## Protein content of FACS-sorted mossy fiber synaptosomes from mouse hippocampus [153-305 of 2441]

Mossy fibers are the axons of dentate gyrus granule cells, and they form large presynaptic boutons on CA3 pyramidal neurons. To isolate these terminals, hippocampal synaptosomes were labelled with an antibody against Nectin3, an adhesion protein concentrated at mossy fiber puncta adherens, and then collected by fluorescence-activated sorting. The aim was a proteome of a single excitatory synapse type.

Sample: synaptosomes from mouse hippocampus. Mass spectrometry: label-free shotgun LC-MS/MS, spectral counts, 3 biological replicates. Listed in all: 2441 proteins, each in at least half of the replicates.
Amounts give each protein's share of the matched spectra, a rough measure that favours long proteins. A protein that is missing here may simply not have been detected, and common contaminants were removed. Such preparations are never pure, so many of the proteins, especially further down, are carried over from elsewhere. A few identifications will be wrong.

- Pdha1 – Pyruvate dehydrogenase E1 component subunit alpha, somatic form, mitochondrial — 0.15%, known location: mitochondrion
- Stx1a – Syntaxin-1A — 0.15%, known location: cytoplasmic vesicle and secretory vesicle
- Rph3a – Rabphilin-3A — 0.15%, known location: cytoplasmic vesicle and secretory vesicle
- Septin5 – Septin-5 — 0.15%, known location: cytoplasm and cytoskeleton
- Pdia3 – Protein disulfide-isomerase A3 — 0.15%, known location: endoplasmic reticulum and melanosome
- Ctnnd2 – Catenin delta-2 — 0.15%, known location: nucleus and cell junction
- Sh3gl2 – Endophilin-A1 — 0.15%, known location: cytoplasm and membrane
- Pacsin1 – Protein kinase C and casein kinase substrate in neurons protein 1 — 0.15%, known location: cytoplasm and cell projection
- Ahcyl1 – S-adenosylhomocysteine hydrolase-like protein 1 — 0.15%, known location: endoplasmic reticulum and cytoplasm
- Gnb2 – Guanine nucleotide-binding protein G(I)/G(S)/G(T) subunit beta-2 — 0.15%, known location: cytoplasm and perinuclear region
- Ptprs/Ptprd – Receptor-type tyrosine-protein phosphatase S — 0.15%, known location: cell membrane and cell projection
- Epb41l1 – Band 4.1-like protein 1 — 0.15%, known location: cytoplasm and cytoskeleton
- Lrrc7 – Leucine-rich repeat-containing protein 7 — 0.15%, known location: cytoplasm and postsynaptic density
- Eef1a1 – Elongation factor 1-alpha 1 — 0.15%, known location: cytoplasm and nucleus
- Ldhb – L-lactate dehydrogenase B chain — 0.15%, known location: cytoplasm and mitochondrion
- Got1 – Aspartate aminotransferase, cytoplasmic — 0.15%, known location: cytoplasm
- Nfasc – Neurofascin — 0.15%, known location: cell membrane
- Dbn1 – Drebrin — 0.15%, known location: cytoplasm and cell projection
- Eef2 – Elongation factor 2 — 0.14%, known location: cytoplasm and nucleus
- Atp6v1e1 – V-type proton ATPase subunit E 1 — 0.14%, known location: apical cell membrane and cytoplasmic vesicle
- Mdh1 – Malate dehydrogenase, cytoplasmic — 0.14%, known location: cytoplasm and cytosol
- Fscn1 – Fascin — 0.14%, known location: cytoplasm and cytosol
- Cacna2d1 – Voltage-dependent calcium channel subunit alpha-2/delta-1 — 0.14%, known location: membrane and cell membrane
- Cpne6 – Copine-6 — 0.14%, known location: cytoplasm and cell membrane
- Mapt – Microtubule-associated protein tau — 0.14%, known location: cytoplasm and cytosol
- Pgam1 – Phosphoglycerate mutase 1 — 0.14%
- Amph – Amphiphysin — 0.14%, known location: cytoplasmic vesicle and secretory vesicle
- Add2 – Beta-adducin — 0.14%, known location: cytoplasm and cytoskeleton
- Gria1 – Glutamate receptor 1 — 0.14%, known location: cell membrane and endoplasmic reticulum
- Ldha – L-lactate dehydrogenase A chain — 0.14%, known location: cytoplasm
- Cap1 – Adenylyl cyclase-associated protein 1 — 0.14%, known location: cell membrane
- Myo18a – Unconventional myosin-XVIIIa — 0.14%, known location: Golgi and cytoplasm
- Vdac2 – Non-selective voltage-gated ion channel VDAC2 — 0.14%, known location: mitochondrion and membrane
- Atp6v0d1 – V-type proton ATPase subunit d 1 — 0.14%, known location: membrane and lysosome
- Shank1 – SH3 and multiple ankyrin repeat domains protein 1 — 0.14%, known location: cytoplasm and synapse
- Ndufa9 – NADH dehydrogenase [ubiquinone] 1 alpha subcomplex subunit 9, mitochondrial — 0.14%, known location: mitochondrion
- Dctn1 – Dynactin subunit 1 — 0.14%, known location: cytoplasm and cytoskeleton
- Slc25a22 – Mitochondrial glutamate carrier 1 — 0.14%, known location: mitochondrion
- Gnai1 – Guanine nucleotide-binding protein G(i) subunit alpha-1 — 0.13%, known location: nucleus and cytoplasm
- Shank2 – SH3 and multiple ankyrin repeat domains protein 2 — 0.13%, known location: apical cell membrane and cytoplasm
- Hsp90b1 – Endoplasmin — 0.13%, known location: endoplasmic reticulum and sarcoplasmic reticulum lumen
- Cnp – 2',3'-cyclic-nucleotide 3'-phosphodiesterase — 0.13%, known location: membrane and melanosome
- Gfap – Glial fibrillary acidic protein — 0.13%, known location: cytoplasm
- Nptn – Neuroplastin — 0.13%, known location: cell membrane and postsynaptic density
- Wdr1 – WD repeat-containing protein 1 — 0.13%, known location: cytoplasm and cytoskeleton
- Synj1 – Synaptojanin-1 — 0.13%, known location: cytoplasm and perinuclear region
- Rtn3 – Reticulon-3 — 0.13%, known location: endoplasmic reticulum and Golgi
- Slc3a2 – Amino acid transporter heavy chain SLC3A2 — 0.13%, known location: apical cell membrane and cell membrane
- Acsl6 – Long-chain-fatty-acid--CoA ligase 6 — 0.13%, known location: mitochondrion and peroxisome
- Tubb4b – Tubulin beta-4B chain — 0.13%, known location: cytoplasm and cytoskeleton
- Lrpprc – Leucine-rich PPR motif-containing protein, mitochondrial — 0.13%, known location: mitochondrion and nucleus
- Caskin1 – Caskin-1 — 0.13%, known location: cytoplasm
- Atp6v1c1 – V-type proton ATPase subunit C 1 — 0.13%, known location: cytoplasmic vesicle and secretory vesicle
- Slc25a3 – Solute carrier family 25 member 3 — 0.13%, known location: mitochondrion
- Plxna1 – Plexin-A1 — 0.13%, known location: cell membrane
- Sucla2 – Succinate--CoA ligase [ADP-forming] subunit beta, mitochondrial — 0.13%, known location: mitochondrion
- Actr3 – Actin-related protein 3 — 0.13%, known location: cytoplasm and cytoskeleton
- Ap3b2 – AP-3 complex subunit beta-2 — 0.13%, known location: cytoplasmic vesicle and clathrin-coated vesicle membrane
- Plxna4 – Plexin-A4 — 0.13%, known location: cell membrane
- Tpi1 – Triosephosphate isomerase — 0.13%, known location: cytoplasm
- Gdi2 – Rab GDP dissociation inhibitor beta — 0.12%, known location: cytoplasm and membrane
- Pde2a – cGMP-dependent 3',5'-cyclic phosphodiesterase — 0.12%, known location: cytoplasm and mitochondrion
- Ppfia3 – Liprin-alpha-3 — 0.12%, known location: cytoplasm and cytoplasmic vesicle
- Ppp1r9b – Neurabin-2 — 0.12%, known location: cytoplasm and cytoskeleton
- Ywhah – 14-3-3 protein eta — 0.12%, known location: cytoplasm
- Npepps – Puromycin-sensitive aminopeptidase — 0.12%, known location: cytoplasm and cytosol
- Rab3c – Ras-related protein Rab-3C — 0.12%, known location: cell membrane
- Myh9 – Myosin-9 — 0.12%, known location: cytoplasm and cytoskeleton
- Sptb – Spectrin beta chain, erythrocytic — 0.12%, known location: cytoplasm and cytoskeleton
- Ndufs2 – NADH dehydrogenase [ubiquinone] iron-sulfur protein 2, mitochondrial — 0.12%, known location: mitochondrion
- Arf3/Arf1 – ADP-ribosylation factor 3 — 0.12%, known location: Golgi and cytoplasm
- Idh3g – Isocitrate dehydrogenase [NAD] subunit gamma 1, mitochondrial — 0.12%, known location: mitochondrion
- Ehd3 – EH domain-containing protein 3 — 0.12%, known location: recycling endosome membrane and cell membrane
- Hsph1 – Heat shock protein 105 kDa — 0.12%, known location: cytoplasm and nucleus
- Dclk1 – Serine/threonine-protein kinase DCLK1 — 0.12%
- Gnaq – Guanine nucleotide-binding protein G(q) subunit alpha — 0.12%, known location: cell membrane and Golgi
- Ywhaq – 14-3-3 protein theta — 0.12%, known location: cytoplasm
- Grin2b – Glutamate receptor ionotropic, NMDA 2B — 0.12%, known location: cell membrane and postsynaptic cell membrane
- Ywhab – 14-3-3 protein beta/alpha — 0.12%, known location: cytoplasm and melanosome
- Gpm6a – Neuronal membrane glycoprotein M6-a — 0.12%, known location: cell membrane and cell projection
- Anxa6 – Annexin A6 — 0.12%, known location: cytoplasm and melanosome
- Erc2 – ERC protein 2 — 0.12%, known location: cytoplasm and synapse
- Ywhag – 14-3-3 protein gamma — 0.12%, known location: cytoplasm and cytosol
- Prkar2b – cAMP-dependent protein kinase type II-beta regulatory subunit — 0.12%, known location: cytoplasm and cell membrane
- Nefm – Neurofilament medium polypeptide — 0.12%, known location: cytoplasm and cytoskeleton
- Flot1 – Flotillin-1 — 0.11%, known location: cell membrane and endosome
- Gda – Guanine deaminase — 0.11%
- Ppp1ca – Serine/threonine-protein phosphatase PP1-alpha catalytic subunit — 0.11%, known location: cytoplasm and nucleus
- Actr2 – Actin-related protein 2 — 0.11%, known location: cytoplasm and cytoskeleton
- Tnr – Tenascin-R — 0.11%, known location: secreted and extracellular space
- Canx – Calnexin — 0.11%, known location: endoplasmic reticulum and mitochondrion
- Kif5c – Kinesin heavy chain isoform 5C — 0.11%, known location: cytoplasm and cytoskeleton
- Vdac3 – Non-selective voltage-gated ion channel VDAC3 — 0.11%, known location: mitochondrion and membrane
- Ina – Alpha-internexin — 0.11%
- Vps35 – Vacuolar protein sorting-associated protein 35 — 0.11%, known location: cytoplasm and membrane
- Bin1 – Myc box-dependent-interacting protein 1 — 0.11%, known location: nucleus and cytoplasm
- Gap43 – Neuromodulin — 0.11%, known location: cell membrane and cell projection
- Baiap2 – BAR/IMD domain-containing adapter protein 2 — 0.11%, known location: cytoplasm and membrane
- Slc12a5 – Solute carrier family 12 member 5 — 0.11%, known location: cell membrane and cell projection
- Acly – ATP-citrate synthase — 0.11%, known location: cytoplasm and cytosol
- Cyc1 – Cytochrome c1, heme protein, mitochondrial — 0.11%, known location: mitochondrion
- Letm1 – Mitochondrial proton/calcium exchanger protein — 0.11%, known location: mitochondrion
- Iqsec1 – IQ motif and SEC7 domain-containing protein 1 — 0.11%, known location: cytoplasm and nucleus
- Atp1b2 – Sodium/potassium-transporting ATPase subunit beta-2 — 0.11%, known location: cell membrane
- Dnajc6 – Auxilin — 0.11%, known location: cytoplasmic vesicle and clathrin-coated vesicle
- Bdh1 – D-beta-hydroxybutyrate dehydrogenase, mitochondrial — 0.11%, known location: mitochondrion
- Rtn1 – Reticulon-1 — 0.11%, known location: endoplasmic reticulum and Golgi
- Actn4 – Alpha-actinin-4 — 0.11%, known location: nucleus and cytoplasm
- Kalrn – Kalirin — 0.11%, known location: cytoplasm and cytoskeleton
- Acsbg1 – Long-chain-fatty-acid--CoA ligase ACSBG1 — 0.11%, known location: cytoplasm and cytoplasmic vesicle
- L1cam – Neural cell adhesion molecule L1 — 0.11%, known location: cell membrane and cell projection
- Cfl1 – Cofilin-1 — 0.1%, known location: nucleus and cytoplasm
- Ndufa10 – NADH dehydrogenase [ubiquinone] 1 alpha subcomplex subunit 10, mitochondrial — 0.1%, known location: mitochondrion
- Lrp1 – Prolow-density lipoprotein receptor-related protein 1 — 0.1%, known location: cell membrane and membrane
- Nt5dc3 – 5'-nucleotidase domain-containing protein 3 — 0.1%
- Capzb – F-actin-capping protein subunit beta — 0.1%, known location: cytoplasm and cytoskeleton
- Iqsec2 – IQ motif and SEC7 domain-containing protein 2 — 0.1%, known location: cytoplasm
- Septin8 – Septin-8 — 0.1%, known location: cytoplasm and cytoskeleton
- Cacng8 – Voltage-dependent calcium channel gamma-8 subunit — 0.1%, known location: cell membrane and postsynaptic density membrane
- Atp5po – ATP synthase peripheral stalk subunit OSCP, mitochondrial — 0.1%, known location: mitochondrion
- Agap2 – Arf-GAP with GTPase, ANK repeat and PH domain-containing protein 2 — 0.1%, known location: cytoplasm and nucleus
- Dlg3 – Disks large homolog 3 — 0.1%
- Tcp1 – T-complex protein 1 subunit alpha — 0.1%, known location: cytoplasm and cytosol
- Hspa4l – Heat shock 70 kDa protein 4L — 0.1%, known location: cytoplasm and nucleus
- Clasp2 – CLIP-associating protein 2 — 0.1%, known location: cytoplasm and cytoskeleton
- Cadm2 – Cell adhesion molecule 2 — 0.099%, known location: cell membrane and synapse
- Rims1 – Regulating synaptic membrane exocytosis protein 1 — 0.099%, known location: cell membrane and synapse
- Atp5f1c – ATP synthase F(1) complex subunit gamma, mitochondrial — 0.099%, known location: mitochondrion
- Rab2a – Ras-related protein Rab-2A — 0.098%, known location: endoplasmic reticulum and melanosome
- Ank3 – Ankyrin-3 — 0.098%, known location: cytoplasm and cytoskeleton
- Kpnb1 – Importin subunit beta-1 — 0.098%, known location: cytoplasm and nucleus
- Uchl1 – Ubiquitin carboxyl-terminal hydrolase isozyme L1 — 0.098%, known location: cytoplasm and endoplasmic reticulum
- Icam5 – Intercellular adhesion molecule 5 — 0.098%, known location: membrane
- Septin3 – Neuronal-specific septin-3 — 0.098%, known location: cytoplasm and cytoskeleton
- Aldh2 – Aldehyde dehydrogenase, mitochondrial — 0.096%, known location: mitochondrion
- Usp5 – Ubiquitin carboxyl-terminal hydrolase 5 — 0.096%, known location: cytoplasm and stress granule
- Cct2 – T-complex protein 1 subunit beta — 0.096%, known location: cytoplasm
- Sfxn3 – Sideroflexin-3 — 0.096%, known location: mitochondrion
- Rab3a – Ras-related protein Rab-3A — 0.095%, known location: cytoplasm and cytosol
- Rab14 – Ras-related protein Rab-14 — 0.095%, known location: recycling endosome and early endosome membrane
- Nrcam – Neuronal cell adhesion molecule — 0.095%, known location: cell membrane and cell projection
- Sgip1 – SH3-containing GRB2-like protein 3-interacting protein 1 — 0.095%, known location: membrane and clathrin-coated pit
- Nrxn1 – Neurexin-1-beta — 0.094%, known location: presynaptic cell membrane
- Coro1a – Coronin-1A — 0.094%, known location: cytoplasm and cytoskeleton
- Atp5pb – ATP synthase peripheral stalk subunit b, mitochondrial — 0.094%, known location: mitochondrion
- Septin11 – Septin-11 — 0.094%, known location: cytoplasm and cytoskeleton
- Usp9x – Ubiquitin carboxyl-terminal hydrolase 9X — 0.093%, known location: cytoplasm and cytosol
- Mpp2 – MAGUK p55 subfamily member 2 — 0.092%, known location: cell projection and dendrite
- Vsnl1 – Visinin-like protein 1 — 0.092%
- Unc13a – Protein unc-13 homolog A — 0.092%, known location: cytoplasm and cell membrane
- Calr – Calreticulin — 0.091%, known location: endoplasmic reticulum and cytoplasm
- Phb1 – Prohibitin 1 — 0.091%, known location: mitochondrion and nucleus
- Arpc2 – Actin-related protein 2/3 complex subunit 2 — 0.091%, known location: cytoplasm and cytoskeleton